== TCDM_00683 (MIF4G domain-containing protein), Trypanosoma cruzi ==

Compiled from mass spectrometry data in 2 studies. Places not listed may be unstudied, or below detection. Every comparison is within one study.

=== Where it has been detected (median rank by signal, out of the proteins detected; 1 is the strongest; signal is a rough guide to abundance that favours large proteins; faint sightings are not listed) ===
cultured cells: #1300 of 3400 (2 studies, 1000 to 1500)
cultured cells (Trypanosoma cruzi with Rattus norvegicus): #1200 of 3100 (1 study)

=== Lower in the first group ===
amastigotes vs epimastigotes, in Trypanosoma cruzi Sylvio X10 amastigotes purified from infected H9-C2 cardiomyocyte cultures vs Trypanosoma cruzi Sylvio X10 epimastigotes from axenic culture: 1.4x (n=4)